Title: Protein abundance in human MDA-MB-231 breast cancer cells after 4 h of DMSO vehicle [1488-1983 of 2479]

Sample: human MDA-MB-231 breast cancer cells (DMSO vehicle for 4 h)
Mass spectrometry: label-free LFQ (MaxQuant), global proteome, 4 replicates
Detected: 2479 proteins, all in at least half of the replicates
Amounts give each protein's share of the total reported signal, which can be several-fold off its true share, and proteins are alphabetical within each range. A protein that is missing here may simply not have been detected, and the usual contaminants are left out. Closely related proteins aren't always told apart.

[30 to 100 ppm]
AACS Acetoacetyl-CoA synthetase
AAMDC Mth938 domain-containing protein
AARSD1 Alanyl-tRNA editing protein Aarsd1
AASDHPPT L-aminoadipate-semialdehyde dehydrogenase-phosphopantetheinyl transferase
ABCF3 ATP-binding cassette sub-family F member 3
ABI1 Abl interactor 1
ACAA1 3-ketoacyl-CoA thiolase, peroxisomal
ACOT9 Acyl-coenzyme A thioesterase 9, mitochondrial
ACTR1B Beta-centractin
ACY1 Aminoacylase-1
ADAM10 Disintegrin and metalloproteinase domain-containing protein 10
ADAM9 Disintegrin and metalloproteinase domain-containing protein 9
ADISSP Adipose-secreted signaling protein
ADNP Activity-dependent neuroprotector homeobox protein
ADO 2-aminoethanethiol dioxygenase
ADRM1 Proteasomal ubiquitin receptor ADRM1
AHCYL1 S-adenosylhomocysteine hydrolase-like protein 1
AK3 GTP:AMP phosphotransferase AK3, mitochondrial
AKAP8 A-kinase anchor protein 8
AKR1C3 Aldo-keto reductase family 1 member C3
AKT1S1 Proline-rich AKT1 substrate 1
ALDH16A1 Aldehyde dehydrogenase family 16 member A1
ALDOC Fructose-bisphosphate aldolase C
AP1B1 AP-1 complex subunit beta-1
AP1G1 AP-1 complex subunit gamma-1
AP2A2 AP-2 complex subunit alpha-2
ARAP1 Arf-GAP with Rho-GAP domain, ANK repeat and PH domain-containing protein 1
ARFIP1 Arfaptin-1
ARHGAP1 Rho GTPase-activating protein 1
ARHGAP29 Rho GTPase-activating protein 29
ARHGEF1 Rho guanine nucleotide exchange factor 1
ARL3 ADP-ribosylation factor-like protein 3
ARL6IP4 ADP-ribosylation factor-like protein 6-interacting protein 4
ARPP19 cAMP-regulated phosphoprotein 19
ATAD1 Outer mitochondrial transmembrane helix translocase
ATP6V1C1 V-type proton ATPase subunit C 1
ATXN2 Ataxin-2
BAD Bcl2-associated agonist of cell death
BAG3 BAG family molecular chaperone regulator 3
BAIAP2 BAR/IMD domain-containing adapter protein 2
BCAT1 Branched-chain-amino-acid aminotransferase, cytosolic
BCAT2 Branched-chain-amino-acid aminotransferase, mitochondrial
BUD31 Protein BUD31 homolog
BYSL Bystin
C11orf68 UPF0696 protein C11orf68
C8orf33 UPF0488 protein C8orf33
CAPN1 Calpain-1 catalytic subunit
CASP3 Caspase-3
CCAR1 Cell division cycle and apoptosis regulator protein 1
CCDC124 Coiled-coil domain-containing protein 124
CCDC50 Coiled-coil domain-containing protein 50
CCNB1 G2/mitotic-specific cyclin-B1
CD274 Programmed cell death 1 ligand 1
CDA Cytidine deaminase
CDC73 Parafibromin
CDK11B Cyclin-dependent kinase 11B
CDK6 Cyclin-dependent kinase 6
CDKN2AIP CDKN2A-interacting protein
CEP170 Centrosomal protein of 170 kDa
CHCHD2/CHCHD2P9 Coiled-coil-helix-coiled-coil-helix domain-containing protein 2
CHCHD4 Mitochondrial intermembrane space import and assembly protein 40
CHEK1 Serine/threonine-protein kinase Chk1
CHMP3 Charged multivesicular body protein 3
CHORDC1 Cysteine and histidine-rich domain-containing protein 1
CISD1 CDGSH iron-sulfur domain-containing protein 1
CISD2 CDGSH iron-sulfur domain-containing protein 2
CLIP1 CAP-Gly domain-containing linker protein 1
CLPB Mitochondrial disaggregase
CMAS N-acylneuraminate cytidylyltransferase
COPS4 COP9 signalosome complex subunit 4
COPS6 COP9 signalosome complex subunit 6
COPS7A COP9 signalosome complex subunit 7a
COX6C Cytochrome c oxidase subunit 6C
CPSF2 Cleavage and polyadenylation specificity factor subunit 2
CPSF7 Cleavage and polyadenylation specificity factor subunit 7
CSK Tyrosine-protein kinase CSK
CST3 Cystatin-C
CSTB Cystatin-B
CTNND1 Catenin delta-1
CUL1 Cullin-1
CUL2 Cullin-2
CYFIP1 Cytoplasmic FMR1-interacting protein 1
DAP3 Small ribosomal subunit protein mS29
DCAF7 DDB1- and CUL4-associated factor 7
DCTN4 Dynactin subunit 4
DDX19A/DDX19B ATP-dependent RNA helicase DDX19A
DDX24 ATP-dependent RNA helicase DDX24
DDX27 Probable ATP-dependent RNA helicase DDX27
DDX50 ATP-dependent RNA helicase DDX50
DDX54 ATP-dependent RNA helicase DDX54
DHFR Dihydrofolate reductase
DHX30 ATP-dependent RNA helicase DHX30
DIS3 Exosome complex exonuclease RRP44
DLG1 Disks large homolog 1
DNAJA2 DnaJ homolog subfamily A member 2
DNAJC7 DnaJ homolog subfamily C member 7
DNM1L Dynamin-1-like protein
DOHH Deoxyhypusine hydroxylase
DPP9 Dipeptidyl peptidase 9
DPY30 Protein dpy-30 homolog
DRG1 Developmentally-regulated GTP-binding protein 1
DSG2 Desmoglein-2
DUSP12 Dual specificity protein phosphatase 12
DUSP23 Dual specificity protein phosphatase 23
DUSP3 Dual specificity protein phosphatase 3
DYNC1LI1 Cytoplasmic dynein 1 light intermediate chain 1
EBNA1BP2 Probable rRNA-processing protein EBP2
ECE1 Endothelin-converting enzyme 1
EDC4 Enhancer of mRNA-decapping protein 4
EEA1 Early endosome antigen 1
EEFSEC Selenocysteine-specific elongation factor
EIF2AK2 Interferon-induced, double-stranded RNA-activated protein kinase
EIF2B3 Translation initiation factor eIF2B subunit gamma
EIF2B4 Translation initiation factor eIF2B subunit delta
EIF2B5 Translation initiation factor eIF2B subunit epsilon
ELOF1 Transcription elongation factor 1 homolog
EMC1 ER membrane protein complex subunit 1
EMC2 ER membrane protein complex subunit 2
ENAH Protein enabled homolog
ENOPH1 Enolase-phosphatase E1
ENY2 Transcription and mRNA export factor ENY2
EPN1 Epsin-1
ERAP1 Endoplasmic reticulum aminopeptidase 1
ERLIN1 Erlin-1
ERO1A ERO1-like protein alpha
ETFB Electron transfer flavoprotein subunit beta
ETHE1 Persulfide dioxygenase ETHE1, mitochondrial
EXOC8 Exocyst complex component 8
EXOSC2 Exosome complex component RRP4
EXOSC4 Exosome complex component RRP41
EXOSC6 Exosome complex component MTR3
FADD FAS-associated death domain protein
FAF2 FAS-associated factor 2
FAM120A Constitutive coactivator of PPAR-gamma-like protein 1
FAM98B Protein FAM98B
FDX1 Adrenodoxin, mitochondrial
FHL3 Four and a half LIM domains protein 3
FKBP8 Peptidyl-prolyl cis-trans isomerase FKBP8
FLOT2 Flotillin-2
FMNL1 Formin-like protein 1
FN1 Fibronectin
FRG1 Protein FRG1
GABARAP Gamma-aminobutyric acid receptor-associated protein
GAMT Guanidinoacetate N-methyltransferase
GAPVD1 GTPase-activating protein and VPS9 domain-containing protein 1
GATAD2A Transcriptional repressor p66-alpha
GBP1 Guanylate-binding protein 1
GFM1 Elongation factor G, mitochondrial
GMPPB Mannose-1-phosphate guanylyltransferase catalytic subunit beta
GNA11 Guanine nucleotide-binding protein subunit alpha-11
GNPDA1 Glucosamine-6-phosphate deaminase 1
GOLGA4 Golgin subfamily A member 4
GSDMD Gasdermin-D
GTF2F1 General transcription factor IIF subunit 1
GTF2F2 General transcription factor IIF subunit 2
GTF2I General transcription factor II-I
H1-10 Histone H1.10
H3-7 Histone H3-7
HAT1 Histone acetyltransferase type B catalytic subunit
HBS1L HBS1-like protein
HDDC3 Guanosine-3',5'-bis(diphosphate) 3'-pyrophosphohydrolase MESH1
HERC4 Probable E3 ubiquitin-protein ligase HERC4
HGH1 Protein HGH1 homolog
HMBS Porphobilinogen deaminase
HNMT Histamine N-methyltransferase
HNRNPLL Heterogeneous nuclear ribonucleoprotein L-like
HPRT1 Hypoxanthine-guanine phosphoribosyltransferase
HRAS GTPase HRas
HSPA14 Heat shock 70 kDa protein 14
HSPBP1 Hsp70-binding protein 1
HYPK Huntingtin-interacting protein K
IDH2 Isocitrate dehydrogenase [NADP], mitochondrial
IGFBP4 Insulin-like growth factor-binding protein 4
IK Protein Red
ILKAP Integrin-linked kinase-associated serine/threonine phosphatase 2C
IPO4 Importin-4
IPO9 Importin-9
IRGQ Immunity-related GTPase family Q protein
ISOC2 Isochorismatase domain-containing protein 2
ITGAV Integrin alpha-V
ITPR3 Inositol 1,4,5-trisphosphate-gated calcium channel ITPR3
KIF2C Kinesin-like protein KIF2C
KIF4A Chromosome-associated kinesin KIF4A
KIFC1 Kinesin-like protein KIFC1
KLC2 Kinesin light chain 2
KRR1 KRR1 small subunit processome component homolog
LAMB1 Laminin subunit beta-1
LAMTOR5 Ragulator complex protein LAMTOR5
LARP7 La-related protein 7
LDLR Low-density lipoprotein receptor
LEMD2 LEM domain-containing protein 2
LEMD3 Inner nuclear membrane protein Man1
LGALS8 Galectin-8
LIG1 DNA ligase 1
LIN7C Protein lin-7 homolog C
LMAN1 Protein ERGIC-53
LPXN Leupaxin
LRRFIP2 Leucine-rich repeat flightless-interacting protein 2
LUC7L3 Luc7-like protein 3
LYPLA2 Acyl-protein thioesterase 2
MACF1 Microtubule actin crosslinking factor 1
MAD2L1 Mitotic spindle assembly checkpoint protein MAD2A
MAK16 Protein MAK16 homolog
MAP1LC3B/MAP1LC3B2 Microtubule-associated protein 1 light chain 3 beta
MAP2K2 Dual specificity mitogen-activated protein kinase kinase 2
MAP2K3 Dual specificity mitogen-activated protein kinase kinase 3
MAP4K5 Mitogen-activated protein kinase kinase kinase kinase 5
MAP7D3 MAP7 domain-containing protein 3
MAPK14 Mitogen-activated protein kinase 14
MBD3 Methyl-CpG-binding domain protein 3
MCCC1 Methylcrotonoyl-CoA carboxylase subunit alpha, mitochondrial
MCM5 DNA replication licensing factor MCM5
MEMO1 Protein MEMO1
MESD LRP chaperone MESD
MGST1 Microsomal glutathione S-transferase 1
MIA3 Transport and Golgi organization protein 1 homolog
MICOS13 MICOS complex subunit MIC13
MLEC Malectin
MMS19 MMS19 nucleotide excision repair protein homolog
MPRIP Myosin phosphatase Rho-interacting protein
MRFAP1 MORF4 family-associated protein 1
MRPL1 Large ribosomal subunit protein uL1m
MRPL14 Large ribosomal subunit protein uL14m
MRPL2 Large ribosomal subunit protein uL2m
MRPL3 Large ribosomal subunit protein uL3m
MRPL39 Large ribosomal subunit protein mL39
MRPL47 Large ribosomal subunit protein uL29m
MRPL53 Large ribosomal subunit protein mL53
MRPS18C Small ribosomal subunit protein bS18m
MRPS22 Small ribosomal subunit protein mS22
MRPS30 Large ribosomal subunit protein mL65
MRPS34 Small ribosomal subunit protein mS34
MSH2 DNA mismatch repair protein Msh2
MSH6 DNA mismatch repair protein Msh6
MTREX Exosome RNA helicase MTR4
MVK Mevalonate kinase
MYBBP1A Myb-binding protein 1A
MYL9 Myosin regulatory light polypeptide 9
NAE1 NEDD8-activating enzyme E1 regulatory subunit
NCAPG Condensin complex subunit 3
NCBP1 Nuclear cap-binding protein subunit 1
NCOA5 Nuclear receptor coactivator 5
NCSTN Nicastrin
NDRG3 Protein NDRG3
NDUFA10 NADH dehydrogenase [ubiquinone] 1 alpha subcomplex subunit 10, mitochondrial
NDUFA2 NADH dehydrogenase [ubiquinone] 1 alpha subcomplex subunit 2
NDUFA5 NADH dehydrogenase [ubiquinone] 1 alpha subcomplex subunit 5
NDUFA7 NADH dehydrogenase [ubiquinone] 1 alpha subcomplex subunit 7
NDUFAF2 NADH dehydrogenase [ubiquinone] 1 alpha subcomplex assembly factor 2
NDUFB10 NADH dehydrogenase [ubiquinone] 1 beta subcomplex subunit 10
NDUFC2/NDUFC2-KCTD14 NADH dehydrogenase [ubiquinone] 1 subunit C2
NDUFS8 NADH dehydrogenase [ubiquinone] iron-sulfur protein 8, mitochondrial
NDUFV1 NADH dehydrogenase [ubiquinone] flavoprotein 1, mitochondrial
NEDD4L E3 ubiquitin-protein ligase NEDD4-like
NELFE Negative elongation factor E
NENF Neudesin
NES Nestin
NFS1 Cysteine desulfurase
NHLRC2 NHL repeat-containing protein 2
NKRF NF-kappa-B-repressing factor
NME7 Nucleoside diphosphate kinase homolog 7
NOC3L Nucleolar complex protein 3 homolog
NOL7 U3 small nucleolar RNA-associated protein NOL7
NOMO2/NOMO3 BOS complex subunit NOMO2
NOP14 Nucleolar protein 14
NOP53 Ribosome biogenesis protein NOP53
NOP58 Nucleolar protein 58
NOSIP Nitric oxide synthase-interacting protein
NQO2 Ribosyldihydronicotinamide dehydrogenase [quinone]
NRAS GTPase NRas
NSA2 Ribosome biogenesis protein NSA2 homolog
NUBP2 Cytosolic Fe-S cluster assembly factor NUBP2
NUCB1 Nucleobindin-1
NUDCD1 NudC domain-containing protein 1
NUDCD2 NudC domain-containing protein 2
NUDT9 ADP-ribose pyrophosphatase, mitochondrial
NUP107 Nuclear pore complex protein Nup107
NUP153 Nuclear pore complex protein Nup153
NUP155 Nuclear pore complex protein Nup155
NUP214 Nuclear pore complex protein Nup214
NUP50 Nuclear pore complex protein Nup50
NUP62 Nuclear pore glycoprotein p62
NXF1 Nuclear RNA export factor 1
OCIAD2 OCIA domain-containing protein 2
OPTN Optineurin
OSBPL3 Oxysterol-binding protein-related protein 3
OSBPL8 Oxysterol-binding protein-related protein 8
OSGEP tRNA N6-adenosine threonylcarbamoyltransferase
OXA1L Mitochondrial inner membrane protein OXA1L
P4HA2 Prolyl 4-hydroxylase subunit alpha-2
PAF1 RNA polymerase II-associated factor 1 homolog
PAFAH1B1 Platelet-activating factor acetylhydrolase IB subunit beta
PAIP1 Polyadenylate-binding protein-interacting protein 1
PATL1 Protein PAT1 homolog 1
PCID2 PCI domain-containing protein 2
PCYT1A Choline-phosphate cytidylyltransferase A
PCYT2 Ethanolamine-phosphate cytidylyltransferase
PDLIM4 PDZ and LIM domain protein 4
PES1 Pescadillo homolog
PFKM ATP-dependent 6-phosphofructokinase, muscle type
PGAM5 Serine/threonine-protein phosphatase PGAM5, mitochondrial
PGP Glycerol-3-phosphate phosphatase
PGRMC2 Membrane-associated progesterone receptor component 2
PHF6 PHD finger protein 6
PHYHD1 Phytanoyl-CoA dioxygenase domain-containing protein 1
PIH1D1 PIH1 domain-containing protein 1
PITRM1 Presequence protease, mitochondrial
PKN1 Serine/threonine-protein kinase N1
PKP2 Plakophilin-2
PLCB3 1-phosphatidylinositol 4,5-bisphosphate phosphodiesterase beta-3
PLCG1 1-phosphatidylinositol 4,5-bisphosphate phosphodiesterase gamma-1
PLOD3 Multifunctional procollagen lysine hydroxylase and glycosyltransferase LH3
PMPCA Mitochondrial-processing peptidase subunit alpha
POGLUT3 Protein O-glucosyltransferase 3
POLDIP2 Polymerase delta-interacting protein 2
POLR1C DNA-directed RNA polymerases I and III subunit RPAC1
POLR1G DNA-directed RNA polymerase I subunit RPA34
POLR2A DNA-directed RNA polymerase II subunit RPB1
POLR2B DNA-directed RNA polymerase II subunit RPB2
POLR2I DNA-directed RNA polymerase II subunit RPB9
POR NADPH--cytochrome P450 reductase
PPAN Suppressor of SWI4 1 homolog
PPAT Amidophosphoribosyltransferase
PPCS Phosphopantothenate--cysteine ligase
PPM1A Protein phosphatase 1A
PPP1R13L RelA-associated inhibitor
PPP1R8 Nuclear inhibitor of protein phosphatase 1
PPP2CB Serine/threonine-protein phosphatase 2A catalytic subunit beta isoform
PPP3CA Protein phosphatase 3 catalytic subunit alpha
PPP4C Serine/threonine-protein phosphatase 4 catalytic subunit
PPP4R1 Serine/threonine-protein phosphatase 4 regulatory subunit 1
PPP6R3 Serine/threonine-protein phosphatase 6 regulatory subunit 3
PPT1 Palmitoyl-protein thioesterase 1
PQBP1 Polyglutamine-binding protein 1
PRKCA Protein kinase C alpha type
PRNP Major prion protein
PROX1 Prospero homeobox protein 1
PRP4K Serine/threonine-protein kinase PRP4 homolog
PRPF31 U4/U6 small nuclear ribonucleoprotein Prp31
PRPF40A Pre-mRNA-processing factor 40 homolog A
PRPSAP1 Phosphoribosyl pyrophosphate synthase-associated protein 1
PRPSAP2 Phosphoribosyl pyrophosphate synthase-associated protein 2
PRRC2A Protein PRRC2A
PSIP1 PC4 and SFRS1-interacting protein
PSMB3 Proteasome subunit beta type-3
PSMD5 26S proteasome non-ATPase regulatory subunit 5
PURA Transcriptional activator protein Pur-alpha
PWP1 Periodic tryptophan protein 1 homolog
PYM1 Partner of Y14 and mago
QKI KH domain-containing RNA-binding protein QKI
QNG1 Queuosine 5'-phosphate N-glycosylase/hydrolase
RAB13 Ras-related protein Rab-13
RAB18 Ras-related protein Rab-18
RAB21 Ras-related protein Rab-21
RAB3GAP1 Rab3 GTPase-activating protein catalytic subunit
RAB3GAP2 Rab3 GTPase-activating protein non-catalytic subunit
RAB5A Ras-related protein Rab-5A
RAI14 Ankycorbin
RALA Ras-related protein Ral-A
RANBP2 E3 SUMO-protein ligase RanBP2
RANBP9 Ran-binding protein 9
RASA1 Ras GTPase-activating protein 1
RBM17 Splicing factor 45
RBM25 RNA-binding protein 25
RCN2 Reticulocalbin-2
RELA Transcription factor p65
RFC4 Replication factor C subunit 4
RGS10 Regulator of G-protein signaling 10
RMDN1 Regulator of microtubule dynamics protein 1
RNASEH2A Ribonuclease H2 subunit A
RNF114 E3 ubiquitin-protein ligase RNF114
RNF7 RING-box protein 2
ROCK2 Rho-associated protein kinase 2
RPL7L1 Ribosomal protein uL30-like
RPRD1B Regulation of nuclear pre-mRNA domain-containing protein 1B
RRP12 RRP12-like protein
RSL24D1 Probable ribosome biogenesis protein RLP24
RTCA RNA 3'-terminal phosphate cyclase
RUFY1 RUN and FYVE domain-containing protein 1
S100A13 Protein S100-A13
SACM1L Phosphatidylinositol-3-phosphatase SAC1
SAMHD1 Deoxynucleoside triphosphate triphosphohydrolase SAMHD1
SAMM50 Sorting and assembly machinery component 50 homolog
SART1 U4/U6.U5 tri-snRNP-associated protein 1
SCCPDH Saccharopine dehydrogenase-like oxidoreductase
SCRIB Protein scribble homolog
SEC16A Protein transport protein Sec16A
SEC23B Protein transport protein Sec23B
SEC24C Protein transport protein Sec24C
SEC62 Translocation protein SEC62
SEC63 Translocation protein SEC63 homolog
SEH1L Nucleoporin SEH1
SEMA7A Semaphorin-7A
SERPINB9 Serpin B9
SF3A2 Splicing factor 3A subunit 2
SFXN3 Sideroflexin-3
SH3GLB2 Endophilin-B2
SHMT1 Serine hydroxymethyltransferase, cytosolic
SLC25A22 Mitochondrial glutamate carrier 1
SLC4A2 Anion exchange protein 2
SLK STE20-like serine/threonine-protein kinase
SMARCC2 SWI/SNF complex subunit SMARCC2
SMARCE1 SWI/SNF-related matrix-associated actin-dependent regulator of chromatin subfamily E member 1
SNX1 Sorting nexin-1
SNX5 Sorting nexin-5
SNX9 Sorting nexin-9
SOAT1 Sterol O-acyltransferase 1
SON Protein SON
SP100 Nuclear autoantigen Sp-100
SPART Spartin
SPINT2 Kunitz-type protease inhibitor 2
SQOR Sulfide:quinone oxidoreductase, mitochondrial
SRA1 Steroid receptor RNA activator 1
SRP19 Signal recognition particle 19 kDa protein
SRP54 Signal recognition particle subunit SRP54
SRPRA Signal recognition particle receptor subunit alpha
SRSF11 Serine/arginine-rich splicing factor 11
SRSF4 Serine/arginine-rich splicing factor 4
STAMBPL1 AMSH-like protease
STIM1 Stromal interaction molecule 1
STK10 Serine/threonine-protein kinase 10
STRN3 Striatin-3
STRN4 Striatin-4
STT3A Dolichyl-diphosphooligosaccharide--protein glycosyltransferase subunit STT3A
STT3B Dolichyl-diphosphooligosaccharide--protein glycosyltransferase subunit STT3B
STX7 Syntaxin-7
STXBP1 Syntaxin-binding protein 1
SUCLG1 Succinate--CoA ligase [ADP/GDP-forming] subunit alpha, mitochondrial
SUPT5H Transcription elongation factor SPT5
SUPT6H Transcription elongation factor SPT6
SWAP70 Switch-associated protein 70
SYNJ2 Synaptojanin-2
SZRD1 SUZ RNA-binding domain-containing
TACSTD2 Tumor-associated calcium signal transducer 2
TAP1 Antigen peptide transporter 1
TBC1D2 TBC1 domain family member 2A
TCERG1 Transcription elongation regulator 1
THEM6 Protein THEM6
THYN1 Thymocyte nuclear protein 1
TIMM13 Mitochondrial import inner membrane translocase subunit Tim13
TJP1 Tight junction protein 1
TMA16 Translation machinery-associated protein 16
TMEM245 Transmembrane protein 245
TMEM43 Transmembrane protein 43
TMUB1 Transmembrane and ubiquitin-like domain-containing protein 1
TNS3 Tensin-3
TOLLIP Toll-interacting protein
TOMM6 Mitochondrial import receptor subunit TOM6 homolog
TOR1AIP2 Torsin-1A-interacting protein 2
TP53 Cellular tumor antigen p53
TP53RK EKC/KEOPS complex subunit TP53RK
TPP2 Tripeptidyl-peptidase 2
TRA2B Transformer-2 protein homolog beta
TRAPPC3 Trafficking protein particle complex subunit 3
TRIM33 E3 ubiquitin-protein ligase TRIM33
TRIP6 Thyroid receptor-interacting protein 6
TRMT10C tRNA methyltransferase 10 homolog C
TRMT61A tRNA (adenine(58)-N(1))-methyltransferase catalytic subunit TRMT61A
TSFM Elongation factor Ts, mitochondrial
TSNAX Translin-associated protein X
TTC9C Tetratricopeptide repeat protein 9C
TXNDC9 Thioredoxin domain-containing protein 9
UBAP2 Ubiquitin-associated protein 2
UBE2O (E3-independent) E2 ubiquitin-conjugating enzyme
UBE2S Ubiquitin-conjugating enzyme E2 S
UBE2T Ubiquitin-conjugating enzyme E2 T
UBE2Z Ubiquitin-conjugating enzyme E2 Z
UBLCP1 Ubiquitin-like domain-containing CTD phosphatase 1
UBR4 E3 ubiquitin-protein ligase UBR4
UBR7 Putative E3 ubiquitin-protein ligase UBR7
UFC1 Ubiquitin-fold modifier-conjugating enzyme 1
UGGT1 UDP-glucose:glycoprotein glucosyltransferase 1
UMPS Uridine 5'-monophosphate synthase
UNC45A Protein unc-45 homolog A
UQCRQ Cytochrome b-c1 complex subunit 8
USP10 Ubiquitin carboxyl-terminal hydrolase 10
USP15 Ubiquitin carboxyl-terminal hydrolase 15
USP7 Ubiquitin carboxyl-terminal hydrolase 7
UTP14A U3 small nucleolar RNA-associated protein 14 homolog A
VDAC3 Non-selective voltage-gated ion channel VDAC3
VTA1 Vacuolar protein sorting-associated protein VTA1 homolog
WASHC2C WASH complex subunit 2C
WBP11 WW domain-binding protein 11
WDFY1 WD repeat and FYVE domain-containing protein 1
WDHD1 WD repeat and HMG-box DNA-binding protein 1
WDR12 Ribosome biogenesis protein WDR12
WDR36 WD repeat-containing protein 36
WDR55 WD repeat-containing protein 55
WDR74 WD repeat-containing protein 74
WTAP Pre-mRNA-splicing regulator WTAP
XPO5 Exportin-5
YLPM1 YLP motif-containing protein 1
YTHDF2 YTH domain-containing family protein 2
ZC3HAV1 Zinc finger CCCH-type antiviral protein 1
ZCCHC8 Zinc finger CCHC domain-containing protein 8
ZNF428 Zinc finger protein 428